# Q42686 – Malate dehydrogenase, mitochondrial in Chlamydomonas reinhardtii

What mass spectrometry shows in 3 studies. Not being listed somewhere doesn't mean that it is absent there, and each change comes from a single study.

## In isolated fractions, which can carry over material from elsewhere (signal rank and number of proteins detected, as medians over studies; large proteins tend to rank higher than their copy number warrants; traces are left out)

cultured cells, mitochondria: rank 8 of 600 (1 study)
cultured cells, membranes: rank 42 of 1800 (1 study)
cultured cells, thylakoids: rank 78 of 2200 (1 study)